Title: Vitis vinifera VIT_13s0074g00210, Pyruvate kinase

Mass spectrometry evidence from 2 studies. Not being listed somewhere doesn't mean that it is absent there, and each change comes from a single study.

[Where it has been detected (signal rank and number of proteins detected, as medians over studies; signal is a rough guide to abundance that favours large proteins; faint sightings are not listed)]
- berry mesocarp: rank 890 of 1400 (1 study)
- leaf petiole (Vitis vinifera with Grapevine red blotch virus): rank 1700 of 4000 (1 study)
- leaf petiole: rank 1900 of 3900 (1 study)